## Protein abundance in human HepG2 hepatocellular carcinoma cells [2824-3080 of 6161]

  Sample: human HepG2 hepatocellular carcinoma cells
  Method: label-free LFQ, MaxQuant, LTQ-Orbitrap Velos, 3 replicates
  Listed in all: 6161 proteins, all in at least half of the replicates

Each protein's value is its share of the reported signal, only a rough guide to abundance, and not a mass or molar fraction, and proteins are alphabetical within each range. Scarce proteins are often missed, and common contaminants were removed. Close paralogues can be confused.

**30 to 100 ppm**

| gene | name |
| --- | --- |
| AAAS | Aladin |
| ABCA2 | ATP-binding cassette sub-family A member 2 |
| ABCB10 | ATP-binding cassette sub-family B member 10, mitochondrial |
| ABRACL | Costars family protein ABRACL |
| ACSM3 | Acyl-coenzyme A synthetase ACSM3, mitochondrial |
| ADD1 | Alpha-adducin |
| AGA | N(4)-(beta-N-acetylglucosaminyl)-L-asparaginase |
| AGFG2 | Arf-GAP domain and FG repeat-containing protein 2 |
| AGPAT3 | 1-acyl-sn-glycerol-3-phosphate acyltransferase gamma |
| ALDH1L2 | Mitochondrial 10-formyltetrahydrofolate dehydrogenase |
| ALG10/ALG10B | Dol-P-Glc:Glc(2)Man(9)GlcNAc(2)-PP-Dol alpha-1,2-glucosyltransferase |
| ANAPC5 | Anaphase-promoting complex subunit 5 |
| ANAPC7 | Anaphase-promoting complex subunit 7 |
| ANK2 | Ankyrin-2 |
| ANXA3 | Annexin A3 |
| APOOL | MICOS complex subunit MIC27 |
| ARL6IP1 | ADP-ribosylation factor-like protein 6-interacting protein 1 |
| ARL8B | ADP-ribosylation factor-like protein 8B |
| ASPSCR1 | Tether containing UBX domain for GLUT4 |
| ATP6AP1 | V-type proton ATPase subunit S1 |
| BCAT2 | Branched-chain-amino-acid aminotransferase, mitochondrial |
| BECN1 | Beclin-1 |
| BPNT2 | Golgi-resident adenosine 3',5'-bisphosphate 3'-phosphatase |
| BPTF | Nucleosome-remodeling factor subunit BPTF |
| BRAT1 | Integrator complex assembly factor BRAT1 |
| BRD4 | Bromodomain-containing protein 4 |
| BUD23 | 18S rRNA (guanine-N(7))-methyltransferase |
| BUD31 | Protein BUD31 homolog |
| C11orf68 | UPF0696 protein C11orf68 |
| C2CD5 | C2 domain-containing protein 5 |
| CAMSAP3 | Calmodulin-regulated spectrin-associated protein 3 |
| CAP2 | Adenylyl cyclase-associated protein 2 |
| CC2D1B | Coiled-coil and C2 domain-containing protein 1B |
| CD74 | HLA class II histocompatibility antigen gamma chain |
| CDC123 | Translation initiation factor eIF2 assembly protein |
| CDC27 | Cell division cycle protein 27 homolog |
| CEP44 | Centrosomal protein of 44 kDa |
| CERS6 | Ceramide synthase 6 |
| CERT1 | Ceramide transfer protein |
| CETN2 | Centrin-2 |
| CFAP20 | Cilia- and flagella-associated protein 20 |
| CHD8 | Chromodomain-helicase-DNA-binding protein 8 |
| CIAO2B | Cytosolic iron-sulfur assembly component 2B |
| CNOT2 | CCR4-NOT transcription complex subunit 2 |
| COG4 | Conserved oligomeric Golgi complex subunit 4 |
| COIL | Coilin |
| COMMD4 | COMM domain-containing protein 4 |
| COQ5 | 2-methoxy-6-polyprenyl-1,4-benzoquinol methylase, mitochondrial |
| CORO7 | Coronin-7 |
| CPSF4 | Cleavage and polyadenylation specificity factor subunit 4 |
| CYFIP2 | Cytoplasmic FMR1-interacting protein 2 |
| CYTB | Cytochrome b |
| DAAM1 | Disheveled-associated activator of morphogenesis 1 |
| DDX56 | Probable ATP-dependent RNA helicase DDX56 |
| DEF6 | Differentially expressed in FDCP 6 homolog |
| DGLUCY | D-glutamate cyclase, mitochondrial |
| DMD | Dystrophin |
| DNAJC16 | DnaJ homolog subfamily C member 16 |
| DNAJC17 | DnaJ homolog subfamily C member 17 |
| DNAJC2 | DnaJ homolog subfamily C member 2 |
| DNMT3A | DNA (cytosine-5)-methyltransferase 3A |
| DST | Dystonin |
| EEF2K | Eukaryotic elongation factor 2 kinase |
| EEFSEC | Selenocysteine-specific elongation factor |
| ENTPD5 | Nucleoside diphosphate phosphatase ENTPD5 |
| EPHB4 | Ephrin type-B receptor 4 |
| ERGIC3 | Endoplasmic reticulum-Golgi intermediate compartment protein 3 |
| EXOC2 | Exocyst complex component 2 |
| EXOC6B | Exocyst complex component 6B |
| EXOSC2 | Exosome complex component RRP4 |
| FAM136A | Protein FAM136A |
| FBXO7 | F-box only protein 7 |
| FCHO2 | F-BAR domain only protein 2 |
| FHIP2A | FHF complex subunit HOOK interacting protein 2A |
| FIS1 | Mitochondrial fission 1 protein |
| FKBP8 | Peptidyl-prolyl cis-trans isomerase FKBP8 |
| FXN | Frataxin, mitochondrial |
| GABPA | GA-binding protein alpha chain |
| GATD1 | Glutamine amidotransferase-like class 1 domain-containing protein 1 |
| GCHFR | GTP cyclohydrolase 1 feedback regulatory protein |
| GDAP1 | Ganglioside-induced differentiation-associated protein 1 |
| GDF15 | Growth/differentiation factor 15 |
| GFM2 | Ribosome-releasing factor 2, mitochondrial |
| GID8 | Glucose-induced degradation protein 8 homolog |
| GLA | Alpha-galactosidase A |
| GLT8D1 | Glycosyltransferase 8 domain-containing protein 1 |
| GNAI3 | Guanine nucleotide-binding protein G(i) subunit alpha-3 |
| GNL3L | Guanine nucleotide-binding protein-like 3-like protein |
| GPX4 | Phospholipid hydroperoxide glutathione peroxidase GPX4 |
| GTF3C5 | General transcription factor 3C polypeptide 5 |
| GTPBP10 | GTP-binding protein 10 |
| HCCS | Holocytochrome c-type synthase |
| HDDC2 | 5'-deoxynucleotidase HDDC2 |
| HEATR6 | HEAT repeat-containing protein 6 |
| HERC2 | E3 ubiquitin-protein ligase HERC2 |
| HIF1AN | Hypoxia-inducible factor 1-alpha inhibitor |
| HIP1R | Huntingtin-interacting protein 1-related protein |
| HMBS | Porphobilinogen deaminase |
| HNF4A | Hepatocyte nuclear factor 4-alpha |
| HOOK1 | Protein Hook homolog 1 |
| HOOK3 | Protein Hook homolog 3 |
| HSBP1 | Heat shock factor-binding protein 1 |
| HSP90AA4P | Putative heat shock protein HSP 90-alpha A4 |
| IAH1 | Isoamyl acetate-hydrolyzing esterase 1 homolog |
| INTS2 | Integrator complex subunit 2 |
| INTS9 | Integrator complex subunit 9 |
| ITGA1 | Integrin alpha-1 |
| ITM2B | Integral membrane protein 2B |
| JPT2 | Jupiter microtubule associated homolog 2 |
| KGD4 | Alpha-ketoglutarate dehydrogenase component 4 |
| KHDRBS3 | KH domain-containing, RNA-binding, signal transduction-associated protein 3 |
| KIF1B | Kinesin-like protein KIF1B |
| KIF2A | Kinesin-like protein KIF2A |
| L2HGDH | L-2-hydroxyglutarate dehydrogenase, mitochondrial |
| LCMT1 | Leucine carboxyl methyltransferase 1 |
| LGALSL | Galectin-related protein |
| LIG3 | DNA ligase 3 |
| LSG1 | Large subunit GTPase 1 homolog |
| LSM8 | U6 snRNA-associated Sm-like protein LSm8 |
| MAEA | E3 ubiquitin-protein transferase MAEA |
| MAP4K4 | Mitogen-activated protein kinase kinase kinase kinase 4 |
| MARCHF5 | E3 ubiquitin-protein ligase MARCHF5 |
| MCM5 | DNA replication licensing factor MCM5 |
| MCMBP | Mini-chromosome maintenance complex-binding protein |
| MKLN1 | Muskelin |
| MOB1A | MOB kinase activator 1A |
| MPZL1 | Myelin protein zero-like protein 1 |
| MRI1 | Methylthioribose-1-phosphate isomerase |
| MRPL11 | Large ribosomal subunit protein uL11m |
| MRPL48 | Large ribosomal subunit protein mL48 |
| MRPL51 | Large ribosomal subunit protein mL51 |
| MRPL53 | Large ribosomal subunit protein mL53 |
| MRPL9 | Large ribosomal subunit protein bL9m |
| MRPS24 | Small ribosomal subunit protein uS3m |
| MRPS28 | Small ribosomal subunit protein bS1m |
| MRPS33 | Small ribosomal subunit protein mS33 |
| MSRA | Mitochondrial peptide methionine sulfoxide reductase |
| MT-ATP8 | ATP synthase F(0) complex subunit 8 |
| MTIF2 | Translation initiation factor IF-2, mitochondrial |
| MTM1 | Myotubularin |
| MTPAP | Poly(A) RNA polymerase, mitochondrial |
| MTR | Methionine synthase |
| NAA20 | N-alpha-acetyltransferase 20 |
| NANP | N-acylneuraminate-9-phosphatase |
| NDUFB1 | NADH dehydrogenase [ubiquinone] 1 beta subcomplex subunit 1 |
| NDUFV3 | NADH dehydrogenase [ubiquinone] flavoprotein 3, mitochondrial |
| NKRF | NF-kappa-B-repressing factor |
| NLRX1 | NLR family member X1 |
| NOL7 | U3 small nucleolar RNA-associated protein NOL7 |
| NUBP1 | Cytosolic Fe-S cluster assembly factor NUBP1 |
| ORC4 | Origin recognition complex subunit 4 |
| OSBPL9 | Oxysterol-binding protein-related protein 9 |
| P4HA2 | Prolyl 4-hydroxylase subunit alpha-2 |
| PEX3 | Peroxisomal biogenesis factor 3 |
| PHKG2 | Phosphorylase b kinase gamma catalytic chain, liver/testis isoform |
| PHLDA1 | Pleckstrin homology-like domain family A member 1 |
| PIP4K2B | Phosphatidylinositol 5-phosphate 4-kinase type-2 beta |
| PKP2 | Plakophilin-2 |
| PLA2G15 | Lysosomal phospholipase A and acyltransferase |
| PML | Protein PML |
| POGZ | Pogo transposable element with ZNF domain |
| POLR1D |  |
| PPAN | Suppressor of SWI4 1 homolog |
| PPFIBP1 | Liprin-beta-1 |
| PPM1H | Protein phosphatase 1H |
| PPP6R2 | Serine/threonine-protein phosphatase 6 regulatory subunit 2 |
| PRKAB2 | 5'-AMP-activated protein kinase subunit beta-2 |
| PRKCD | Protein kinase C delta type |
| PRPF38B | Pre-mRNA-splicing factor 38B |
| PRPSAP1 | Phosphoribosyl pyrophosphate synthase-associated protein 1 |
| PTDSS1 | Phosphatidylserine synthase 1 |
| QRSL1 | Glutamyl-tRNA(Gln) amidotransferase subunit A, mitochondrial |
| RABEP1 | Rab GTPase-binding effector protein 1 |
| RALA | Ras-related protein Ral-A |
| RALGAPA1 | Ral GTPase-activating protein subunit alpha-1 |
| RBM10 | RNA-binding protein 10 |
| RBM22 | Pre-mRNA-splicing factor RBM22 |
| RBM4 | RNA-binding protein 4 |
| RBX1 | E3 ubiquitin-protein ligase RBX1 |
| RCC1L | RCC1-like G exchanging factor-like protein |
| RELCH | RAB11-binding protein RELCH |
| RELN | Reelin |
| REPS1 | RalBP1-associated Eps domain-containing protein 1 |
| RFC2 | Replication factor C subunit 2 |
| RGN | Regucalcin |
| RHOT1 | Mitochondrial Rho GTPase 1 |
| RHOT2 | Mitochondrial Rho GTPase 2 |
| RMDN2 | Regulator of microtubule dynamics protein 2 |
| RMDN3 | Regulator of microtubule dynamics protein 3 |
| RPE/RPEL1 | Ribulose-phosphate 3-epimerase |
| RSF1 | Remodeling and spacing factor 1 |
| RTKN | Rhotekin |
| RUSF1 | RUS family member 1 |
| RWDD4 | RWD domain-containing protein 4 |
| SCFD2 | Sec1 family domain-containing protein 2 |
| SDC2 | Syndecan-2 |
| SEC16A | Protein transport protein Sec16A |
| SF3B6 | Splicing factor 3B subunit 6 |
| SFXN3 | Sideroflexin-3 |
| SIAE | Sialate O-acetylesterase |
| SLC25A20 | Mitochondrial carnitine/acylcarnitine carrier protein |
| SLC5A6 | Sodium-dependent multivitamin transporter |
| SLC6A8 | Sodium- and chloride-dependent creatine transporter 1 |
| SMAP2 | Stromal membrane-associated protein 2 |
| SMARCAD1 | SWI/SNF-related matrix-associated actin-dependent regulator of chromatin subfamily A containing DEAD/H box 1 |
| SMARCD2 | SWI/SNF-related matrix-associated actin-dependent regulator of chromatin subfamily D member 2 |
| SMC4 | Structural maintenance of chromosomes protein 4 |
| SORBS1 | Sorbin and SH3 domain-containing protein 1 |
| SPAST | Spastin |
| SPTLC1 | Serine palmitoyltransferase 1 |
| SRA1 | Steroid receptor RNA activator 1 |
| SRC | Proto-oncogene tyrosine-protein kinase Src |
| SREK1 | Splicing regulatory glutamine/lysine-rich protein 1 |
| SRXN1 | Sulfiredoxin-1 |
| STAM2 | Signal transducing adapter molecule 2 |
| STBD1 | Starch-binding domain-containing protein 1 |
| STK38 | Serine/threonine-protein kinase 38 |
| STRBP | Spermatid perinuclear RNA-binding protein |
| TACC1 | Transforming acidic coiled-coil-containing protein 1 |
| TACC2 | Transforming acidic coiled-coil-containing protein 2 |
| TAMM41 | Phosphatidate cytidylyltransferase, mitochondrial |
| TAPBP | Tapasin |
| TBC1D13 | TBC1 domain family member 13 |
| TESC | Calcineurin B homologous protein 3 |
| TFPI | Tissue factor pathway inhibitor |
| TIPRL | TIP41-like protein |
| TM9SF2 | Transmembrane 9 superfamily member 2 |
| TMED4 | Transmembrane emp24 domain-containing protein 4 |
| TMEM120A | Transmembrane protein 120A |
| TMEM256 | Transmembrane protein 256 |
| TMF1 | TATA element modulatory factor |
| TMTC3 | Protein O-mannosyl-transferase TMTC3 |
| TNFRSF10B | Tumor necrosis factor receptor superfamily member 10B |
| TOM1L1 | TOM1-like protein 1 |
| TOR1A | Torsin-1A |
| TRAF2 | TNF receptor-associated factor 2 |
| TRMT61B | tRNA (adenine(58)-N(1))-methyltransferase, mitochondrial |
| TTC1 | Tetratricopeptide repeat protein 1 |
| TVP23C | Golgi apparatus membrane protein TVP23 homolog C |
| TWF1 | Twinfilin-1 |
| UBE2G1 | Ubiquitin-conjugating enzyme E2 G1 |
| UBE4A | Ubiquitin conjugation factor E4 A |
| UBXN4 | UBX domain-containing protein 4 |
| UBXN7 | UBX domain-containing protein 7 |
| UGT2B4 | UDP-glucuronosyltransferase 2B4 |
| UHRF2 | E3 ubiquitin-protein ligase UHRF2 |
| UNC119B | Protein unc-119 homolog B |
| UNC45A | Protein unc-45 homolog A |
| UQCRH | Cytochrome b-c1 complex subunit 6, mitochondrial |
| USP47 | Ubiquitin carboxyl-terminal hydrolase 47 |
| USP48 | Ubiquitin carboxyl-terminal hydrolase 48 |
| VARS2 | Valine--tRNA ligase, mitochondrial |
| VPS36 | Vacuolar protein-sorting-associated protein 36 |
| VRK1 | Serine/threonine-protein kinase VRK1 |
| XPC | DNA repair protein complementing XP-C cells |
| YTHDF1 | YTH domain-containing family protein 1 |
| ZNHIT6 | Box C/D snoRNA protein 1 |